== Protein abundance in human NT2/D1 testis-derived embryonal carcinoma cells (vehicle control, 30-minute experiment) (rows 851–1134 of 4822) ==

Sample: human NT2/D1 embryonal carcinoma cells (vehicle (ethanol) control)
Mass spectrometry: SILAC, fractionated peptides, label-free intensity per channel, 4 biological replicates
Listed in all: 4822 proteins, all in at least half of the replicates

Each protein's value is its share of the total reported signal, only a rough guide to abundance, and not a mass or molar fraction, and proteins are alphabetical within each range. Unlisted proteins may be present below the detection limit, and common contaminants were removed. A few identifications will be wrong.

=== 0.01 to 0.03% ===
AAAS; ABCF1; ACIN1; ACO1; ACTL6A; ACTR1A; ADD1; ADGRB2; ADRM1; AHCYL1; ALDH3A2; AP1B1; AP1G1; AP2A1; APEH; ARF4; ARFGEF1; ARID1A; ARID3B; ARPC1B; ARPC4; ASL; ATAD3A; ATP1B3; BCAP31; BCLAF1.
BRDT; BZW2; C16orf89/FAM120B; CARM1; CBR1; CBX5; CCDC102A/NOL4; CDV3; CEP78; CHCHD3; CHERP; CHM; CHMP2B/OPALIN/GARNL3/…; CLDN6; CLNS1A; CNNM3; CNOT1; COPE; COPG1; COPG2; COPS4; CPNE1; CPSF6; CPVL; CRKL; CSNK1G3/CHRNA5.
CSRP2; CTNNB1; CTPS2; CUL3; CUTA; CXADR; CYB5R3; CYFIP1; CYP2S1; DCTN2; DDX18; DDX19A/DDX19B; DDX23; DHX30; DHX36; DIAPH1; DIAPH3; DIDO1; DNAJA2; DNAJB5; DPY30; DSTN; DYNC1LI1; EDC4; EIF1; EIF2A.
EIF3J; EIF3K; EIF3M; EIF4E; EIF5; ELOC; ELP1; EPCAM; EPHX1; EPM2A/PNMA8B; ERO1B/NPAS1/DOK5; EYA3; F11R; FADS2; FAM98B; FANCD2; FAU; FKBP8; FTSJ3; G3BP2; G6PD; GJA1; GNAI2; GNL3; GRHPR; GSN.
GTF3C1; HACD3; HCFC1; HDAC2; HEATR1; HEBP1; HORMAD1; HP1BP3/PATE1; HSD17B12; HSP90AB4P; HSPBP1; IFTAP; IGF2R; ISYNA1; JPT1; KIF2C; KTN1; LAMB1; LASP1; LETM1; LIN7C; LMAN1; LMAN2; LTBP1; LUC7L3; LY6K.
LY9; LYAR; LYPLA1; LYPLA2; MAL; MAP2K2; MAT2B; MESD; MKI67; MOGS; MTAP; MTCH2; MTPN; MTREX; MVD; MYDGF; NAA50; NAPA; NCAPG; NCAPH; NCKAP1; NIPSNAP1; NUP133; NUP205; NUP210; NUP98.
OCIAD1; OSBP2/CLEC18A/MBNL3; OXSR1; P2RY4; P3H1; PACSIN2; PAFAH1B1; PAK2; PAWR; PCMT1; PDXK; PEPD; PES1; PFDN2; PFDN4; PFDN5; PFDN6; PFN2; PLEC; PLEKHA5; PLEKHG5/BRPF1; PNN; PODXL; POLD4; POLR2B; POR.
PP2D1; PPAT; PPID; PPP1CC; PPP1R14B; PPP1R7; PPP1R8; PQBP1; PREP; PRKAR1A; PRMT5; PRPF4; PRPF40A; PSMB4; PSMB7; PSMD12; PSMD14; PSMD8; PSPC1; PTPA; PTPN11; PUS7; RAB18; RALY; RAP1BL; RAVER1.
RBM10; RBM25; RBPMS; RDX; RFC4; RIF1; RIOX2/ZNF607; RNF20; ROBO2; RPL37A; RPL38; RPS15; RPS29; RTN3; S100A13; SALL1; SALL4; SAMM50; SAR1A; SCRN1; SEC13; SEC22B; SEC31A; SEPTIN10; SEPTIN6; SH3GL1.
SKOR1; SLC1A5; SMARCA5; SMARCB1; SMARCD1; SMU1; SNRNP40; SNRPA; SNRPB/SNRPN; SNRPC; SRM; SRP68; SRP72; SRRM1; SRSF6; SSR4; STAU1; STK24; STOM; STT3A; SUPT6H; TBCE; TCERG1; THY1; TIMM44; TMEM235.
TOMM40; TRIM71; TRIP6; TRMT10C; TUBB6; TWF2; U2SURP; UBE2C; UBE2D3/UBE2D2; UBE2I; UBE2O; USP28; USP39; VAPB; VAT1; VPS45; WBP11; WDR5; XPOT; YKT6; YTHDF3; ZC3H15; ZC3HAV1; ZNF207.